## GTF2F2, General transcription factor IIF subunit 2 in Homo sapiens (entries 1 to 239 of 718)

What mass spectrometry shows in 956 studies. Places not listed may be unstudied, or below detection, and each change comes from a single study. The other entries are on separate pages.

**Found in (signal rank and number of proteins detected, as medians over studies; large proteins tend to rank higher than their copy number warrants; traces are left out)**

• HLE-B3 cells; rank 490 of 4600 (1 study)
• AGS cells; rank 570 of 5300 (3 studies, 550 to 1600)
• Flp-In T-REx 293 cells; rank 790 of 8300 (1 study)
• giant cell tumor of bone cells; rank 730 of 7000 (1 study)
• osteosarcoma cells; rank 740 of 7100 (1 study)
• double-positive cells; rank 730 of 5800 (1 study)
• SK-MEL-147 cells; rank 910 of 8000 (1 study)
• embryoid bodies; rank 890 of 7200 (1 study)
• TIG-3 cells; rank 850 of 6700 (1 study)
• neurons; rank 810 of 5800 (1 study)
• iPSC-derived neuronal cells; rank 940 of 7600 (1 study)
• SCC61 cells; rank 630 of 3300 (1 study)
• MCF7 and T47D cells; rank 950 of 7400 (1 study)
• HaCaT cells (Homo sapiens with Human alphaherpesvirus 1); rank 850 of 5800 (1 study)
• bone marrow mesenchymal stem cells; rank 980 of 7100 (1 study)
• SK-MEL-28 cells; rank 1200 of 11000 (1 study)
• OECM-1 cells; rank 990 of 6700 (1 study)
• U1 cells (Homo sapiens with Human immunodeficiency virus 1); rank 1000 of 6400 (1 study)
• Flp-In 293 cells; rank 1100 of 7700 (1 study)
• BLM cells; rank 1100 of 7700 (1 study)
• valve interstitial cells; rank 1100 of 7600 (1 study)
• glioma stem cells; rank 1200 of 8500 (2 studies, 1000 to 1400)
• JeKo-1 cells; rank 990 of 5500 (1 study)
• EBC-1 cells; rank 950 of 5000 (2 studies, 530 to 1400)
• stem cell-derived islets; rank 930 of 4700 (1 study)
• HEL92.1.7 cells; rank 1000 of 5800 (1 study)
• neural stem cells; rank 1300 of 8400 (2 studies, 1200 to 1400)
• A1847 cells; rank 910 of 4400 (1 study)
• PLB-985 cells; rank 1100 of 5900 (1 study)
• BeWo b30 cells; rank 880 of 4000 (1 study)
• cervical squamous cell carcinoma cells; rank 1100 of 6300 (1 study)
• renal proximal tubular epithelial cells (Homo sapiens with BK polyomavirus); rank 1200 of 7500 (1 study)
• differentiated neural progenitor cells; rank 1100 of 5900 (1 study)
• SaOS-2 cells; rank 1000 of 5400 (2 studies, 500 to 1600)
• leukemic stem/progenitor cells; rank 1300 of 7800 (1 study)
• SU.86.86 cells; rank 1300 of 7900 (1 study)
• U937 cells; rank 1000 of 5400 (6 studies, 950 to 1400)
• SW480 cells; rank 1200 of 6700 (8 studies, middle half 1000 to 1300)
• SQ20B cells; rank 830 of 3200 (1 study)
• KYSE-270 cells; rank 1300 of 8300 (1 study)
• low-grade serous ovarian carcinoma cell lines; rank 1100 of 5500 (1 study)
• LS180 cells; rank 1500 of 11000 (1 study)
• stem cell-derived cerebral organoids; rank 1100 of 5600 (1 study)
• HT-1080 cells; rank 1100 of 5000 (5 studies, 730 to 1700)
• SW620 cells; rank 1200 of 6700 (4 studies, 1000 to 1500)
• mobilized peripheral blood CD34+ cells; rank 1400 of 8300 (1 study)
• HCT116 cells; rank 1100 of 5100 (34 studies, middle half 830 to 1400)
• telencephalic organoids; rank 1200 of 5900 (1 study)
• hESC-derived organoids; rank 1300 of 7200 (1 study)
• UM-UC-3 cells; rank 1100 of 5200 (1 study)
• A-498 cells; rank 1200 of 5300 (2 studies, 970 to 1300)
• VL-17A cells; rank 1200 of 6100 (1 study)
• RKO cells; rank 1200 of 5200 (9 studies, middle half 950 to 1300)
• MFM223 and MDA-MB-231 cells; rank 1300 of 6900 (1 study)
• renal proximal tubular epithelial cells; rank 1400 of 7500 (1 study)
• urothelial cells (Homo sapiens with BK polyomavirus); rank 1400 of 7500 (1 study)
• patient-derived glioblastoma cells; rank 1000 of 4100 (1 study)
• KG-1 cells; rank 1300 of 6000 (1 study)
• Jurkat cells; rank 1300 of 6200 (17 studies, middle half 1100 to 1600)
• A375 cells; rank 1300 of 6000 (13 studies, middle half 1200 to 1500)
• pleura; rank 1200 of 5500 (1 study)
• OPM-2 cells; rank 1500 of 8100 (1 study)
• NCI-H1975 cells; rank 1500 of 7900 (1 study)
• MOLM-13 cells; rank 1300 of 5800 (3 studies, 950 to 1500)
• H441 cells; rank 1500 of 7700 (2 studies, 430 to 2500)
• PL-21 cells; rank 1300 of 5700 (1 study)
• T24 cells; rank 1300 of 5700 (3 studies, 1100 to 1700)
• SW1990 cells; rank 1400 of 7000 (1 study)
• ChiPS4 cells; rank 1000 of 3900 (1 study)
• NCI-H1568 cells; rank 1400 of 7200 (1 study)
• BE(2)-C cells; rank 1200 of 5400 (2 studies, 1000 to 1500)
• MD55A3 cells; rank 1500 of 7700 (1 study)
• SH-SY5Y cells; rank 1500 of 7500 (13 studies, middle half 1400 to 1600)
• 1BR3-hTERT cells; rank 1500 of 7400 (1 study)
• HEK293A cells; rank 1100 of 4400 (1 study)
• gastric cancer cell lines; rank 1500 of 7500 (1 study)
• SKM-1 cells; rank 1300 of 6000 (1 study)
• HaCaT cells; rank 960 of 3200 (8 studies, middle half 830 to 1400)
• testis; rank 1300 of 5700 (1 study)
• osteoblasts; rank 1400 of 7100 (1 study)
• GP2d cells; rank 1300 of 6200 (1 study)
• Caki-1 cells; rank 990 of 3400 (1 study)
• RS4;11 cells; rank 1300 of 5800 (1 study)
• BT-549 cells; rank 1400 of 7000 (3 studies, 1200 to 1500)
• ML-2 cells; rank 1300 of 5800 (1 study)
• pluripotent stem cells; rank 1300 of 5600 (1 study)
• SNU-C5 cells (Homo sapiens with Escherichia coli); rank 1700 of 9100 (1 study)
• SNU-387 cells; rank 1400 of 6300 (2 studies, 1300 to 1500)
• neural progenitor cells; rank 1500 of 7300 (3 studies, 710 to 1800)
• THP-1 macrophages (Homo sapiens with Vaccinia virus); rank 1500 of 7200 (1 study)
• WM239A cells; rank 1500 of 7200 (1 study)
• fibroblasts (Homo sapiens with Human betaherpesvirus 5); rank 1400 of 6900 (1 study)
• SNU-C5 cells; rank 1600 of 8000 (1 study)
• T-ALL cells; rank 1200 of 4800 (2 studies, 1100 to 1300)
• HL-60 cells; rank 1300 of 5700 (3 studies, 670 to 1500)
• urothelial cells; rank 1500 of 7500 (1 study)
• LUHMES cells; rank 1200 of 4700 (2 studies, 830 to 1600)
• induced pluripotent stem cells; rank 1600 of 7500 (16 studies, middle half 1100 to 2100)
• mammary epithelial and breast cancer cell lines; rank 1200 of 4300 (1 study)
• MEL202 R625G-DEG cells; rank 1600 of 7900 (1 study)
• MKN45 cells; rank 900 of 2400 (1 study)
• EOL-1 cells; rank 1400 of 5900 (1 study)
• JSQ-3 cells; rank 1000 of 3300 (1 study)
• iPSC-derived myoblasts; rank 1400 of 5700 (1 study)
• Kasumi-1 cells; rank 1200 of 4500 (3 studies, 1100 to 2100)
• KG-1a cells; rank 1400 of 6000 (1 study)
• bone marrow plasma cells; rank 1300 of 4900 (2 studies, 850 to 1700)
• 1321N1 cells; rank 1900 of 11000 (1 study)
• A375R cells; rank 1400 of 5600 (1 study)
• Ramos cells; rank 1200 of 4500 (5 studies, 1000 to 1500)
• A549-ACE2 cells (Homo sapiens with Severe acute respiratory syndrome coronavirus 2); rank 1400 of 5700 (3 studies, 1400 to 2500)
• mesangial cells; rank 1500 of 6800 (1 study)
• UT-7 cells; rank 1400 of 5900 (1 study)
• KM12 cells; rank 1400 of 5500 (2 studies, 1000 to 1800)
• HAP1 cells; rank 1600 of 7000 (12 studies, middle half 1300 to 2100)
• NLF cells; rank 1100 of 3600 (1 study)
• KM12SM cells; rank 1500 of 6700 (1 study)
• glioblastoma stem cells; rank 1100 of 3400 (1 study)
• 293T cells (Homo sapiens with Severe acute respiratory syndrome coronavirus 2); rank 1700 of 7600 (1 study)
• SiHa cells (Homo sapiens with Human papillomavirus type 16); rank 1200 of 3900 (1 study)
• colorectal cancer organoids; rank 1500 of 6200 (3 studies, 1300 to 2800)
• mesenchymal stem cells; rank 1600 of 6900 (2 studies)
• colon cancer cells; rank 1500 of 6100 (1 study)
• soleus muscle; rank 1500 of 5800 (1 study)
• LP-1 cells; rank 1700 of 8100 (1 study)
• A549-ACE2 cells; rank 1400 of 5700 (3 studies, 1400 to 2800)
• iPSC-derived cardiomyocyte differentiation culture; rank 1300 of 4400 (1 study)
• SEM cells; rank 1700 of 8100 (1 study)
• HT-29 cells; rank 1600 of 7100 (6 studies, 1000 to 2500)
• PSN1 cells; rank 1800 of 8900 (1 study)
• cancer cell lines; rank 1600 of 6900 (2 studies, 1300 to 1900)
• tumor pericytes; rank 1400 of 5600 (1 study)
• luminal progenitor cells; rank 1500 of 5800 (1 study)
• A431 cells; rank 1700 of 7900 (3 studies, 1300 to 2000)
• LM2 cells; rank 1700 of 7400 (1 study)
• HEK293 Flp-In cells; rank 1800 of 8400 (1 study)
• HK-2 cells (Homo sapiens with Severe acute respiratory syndrome coronavirus 2); rank 1300 of 4300 (1 study)
• U-87 MG cells; rank 1700 of 7900 (2 studies, 1400 to 2100)
• SIG-M5 cells; rank 1500 of 5800 (1 study)
• MV4-11 cells; rank 1600 of 6300 (6 studies, 1000 to 2500)
• SD-1 cells; rank 1500 of 5700 (1 study)
• kidney tubular epithelial cells; rank 1900 of 9200 (1 study)
• NBL-S cells; rank 1200 of 3900 (1 study)
• skin-derived mast cells; rank 1300 of 4100 (1 study)
• SW48 cells; rank 1200 of 3400 (1 study)
• Huh7 cells (Homo sapiens with SARS coronavirus); rank 1600 of 6500 (1 study)
• OVCAR-8 cells; rank 1600 of 6000 (3 studies, 1000 to 1900)
• iPSC-derived astrocytes (Homo sapiens with JC polyomavirus); rank 1700 of 7600 (1 study)
• RPMI-8226 cells; rank 1600 of 6200 (2 studies, 1200 to 1900)
• CD34+ hematopoietic stem/progenitor cells; rank 1700 of 7000 (1 study)
• GAMG cells; rank 1700 of 7000 (2 studies, 1500 to 1900)
• H460 cells; rank 1400 of 4800 (2 studies, 1200 to 1600)
• LS174T cells; rank 1400 of 4700 (2 studies, 1100 to 1600)
• ME-1 cells; rank 1500 of 5800 (1 study)
• MOLT-16 cells; rank 1200 of 3400 (1 study)
• OCI-AML5 cells; rank 1600 of 5900 (1 study)
• SKOV3-IP1 cells; rank 1600 of 6300 (1 study)
• OCI-AML2 cells; rank 1500 of 5200 (2 studies, 1300 to 1700)
• NALM-6 cells; rank 1900 of 8100 (1 study)
• TT cells; rank 1900 of 8100 (1 study)
• HEK293 cells; rank 1600 of 6100 (43 studies, middle half 1300 to 2200)
• AC16 cells (Homo sapiens with Severe acute respiratory syndrome coronavirus 2); rank 1400 of 4400 (1 study)
• TEX cells; rank 1700 of 6800 (1 study)
• trophectoderm-like cells; rank 1900 of 8600 (1 study)
• T-REx-293 cells; rank 1700 of 7100 (2 studies, 1400 to 2100)
• PC-3 cells; rank 1700 of 6600 (8 studies, middle half 1500 to 2000)
• iPSC-derived retinal pigment epithelium; rank 1800 of 7600 (1 study)
• SUM159PT cells; rank 1600 of 5600 (5 studies, 1300 to 1700)
• KM12L4a cells; rank 1600 of 5600 (1 study)
• neural stem cell spheroids; rank 1100 of 2600 (1 study)
• BxPC-3 cells; rank 1200 of 3400 (2 studies)
• breast cell lines; rank 1000 of 2300 (1 study)
• MEG-01 cells; rank 1800 of 7300 (2 studies, 1600 to 2000)
• BT40 cells; rank 1400 of 4600 (1 study)
• OCI-Ly1 cells; rank 1900 of 7900 (1 study)
• HFE145 cells; rank 1000 of 2400 (1 study)
• KARPAS-45 cells; rank 1200 of 3400 (1 study)
• HEK293T cells; rank 1600 of 5500 (41 studies, middle half 1200 to 2000)
• glioblastoma cells; rank 2000 of 8700 (2 studies, 760 to 3200)
• HMEC-1 cells; rank 1200 of 3300 (1 study)
• foreskin fibroblasts; rank 1800 of 7200 (1 study)
• NB4 cells; rank 1500 of 4900 (2 studies, 1400 to 1600)
• T2 cells; rank 1500 of 4700 (1 study)
• A549-hACE2 cells (Homo sapiens with Severe acute respiratory syndrome coronavirus 2); rank 1800 of 6700 (1 study)
• WaGa cells (Homo sapiens with Merkel cell polyomavirus); rank 1400 of 4200 (1 study)
• HPNE cells; rank 1500 of 4900 (1 study)
• NCM460 cells; rank 800 of 1300 (1 study)
• OMM2.5 cells; rank 1300 of 3400 (1 study)
• MDA-MB-435 cells; rank 980 of 2000 (1 study)
• melanoma; rank 1900 of 7300 (3 studies, 1500 to 3400)
• A549-hACE2 cells; rank 1800 of 6700 (1 study)
• bladder cancer cell lines; rank 1500 of 4900 (1 study)
• acute myeloid leukemia cells; rank 1400 of 4300 (1 study)
• A549 cells (Homo sapiens with Influenza A virus); rank 1800 of 7100 (4 studies, 1300 to 3400)
• NCI-H929 cells; rank 2000 of 8500 (1 study)
• MDA-MB-231 cells; rank 1500 of 4800 (32 studies, middle half 1200 to 2000)
• OKF6/TERT1 cells; rank 1400 of 4100 (1 study)
• iPSC-derived neural cells; rank 2000 of 8300 (1 study)
• RPTEC/TERT1 cells; rank 1400 of 4000 (1 study)
• cultured cancer cells; rank 2000 of 8300 (1 study)
• H9 embryonic stem cells; rank 1500 of 4600 (1 study)
• hTERT RPE-1 cells; rank 1900 of 7100 (3 studies, 1700 to 2200)
• lymphoma cell lines; rank 2100 of 9100 (1 study)
• DAOY cells; rank 1700 of 5900 (2 studies, 1400 to 2000)
• U251 cells; rank 1600 of 5400 (3 studies, 1400 to 2400)
• ovarian clear cell carcinoma cells; rank 1700 of 6100 (1 study)
• SK-N-SH cells (Homo sapiens with West Nile virus); rank 1300 of 3200 (1 study)
• AMO-1 cells; rank 1400 of 3900 (2 studies, 1300 to 1500)
• U2OS cells; rank 1800 of 6700 (12 studies, middle half 1500 to 2000)
• MKN cells; rank 1100 of 2200 (1 study)
• pericytes (Homo sapiens with Severe acute respiratory syndrome coronavirus 2); rank 1800 of 6500 (1 study)
• LNCaP AI cells; rank 1900 of 6700 (1 study)
• 293T cells; rank 1700 of 5400 (2 studies, 1600 to 1700)
• head and neck squamous cell carcinoma tumor; rank 2200 of 9200 (1 study)
• pancreatic cancer cell lines; rank 1300 of 3500 (1 study)
• PEER cells; rank 1300 of 3400 (1 study)
• Merkel cell carcinoma xenograft tumor (Homo sapiens with Mus musculus); rank 2300 of 11000 (1 study)
• neuroepithelial stem cells; rank 1300 of 3200 (1 study)
• pericytes (Homo sapiens with Human immunodeficiency virus 1 with Severe acute respiratory syndrome coronavirus 2); rank 1800 of 6500 (1 study)
• HFFF-TERT fibroblasts (Homo sapiens with Human betaherpesvirus 5); rank 1900 of 7000 (2 studies, 1800 to 2000)
• RCC4 cells; rank 1800 of 6300 (1 study)
• Huh1 cells; rank 1800 of 5900 (2 studies, 1300 to 2200)
• PeTa cells; rank 1400 of 3700 (1 study)
• iPSC-derived cardiac cells; rank 1900 of 6800 (1 study)
• MDA-MB-231-LM2 cells; rank 1700 of 5600 (1 study)
• P12-ICHIKAWA cells; rank 1300 of 3300 (1 study)
• ACHN cells; rank 1300 of 3400 (1 study)
• NB1 cells; rank 2100 of 8300 (2 studies, 1700 to 2500)
• COR-L24 cells; rank 2100 of 8500 (1 study)
• MM6 cells; rank 1800 of 5900 (1 study)
• ALL-SIL cells; rank 1300 of 3300 (1 study)
• Huh7 cells (Homo sapiens with MERS coronavirus); rank 1900 of 6900 (1 study)
• HMC3 cells; rank 2100 of 8100 (2 studies, 1900 to 2300)
• RPE1 cells; rank 1400 of 3800 (4 studies, 1200 to 2100)
• EA.hy926 cells; rank 2100 of 7900 (2 studies, 2000 to 2100)
• CCRF-CEM cells; rank 1400 of 3600 (1 study)
• THP-1 cells; rank 1800 of 5900 (13 studies, middle half 1500 to 2300)
• H4 neuroglioma cells; rank 1400 of 3500 (1 study)
• HFE cells; rank 960 of 1700 (1 study)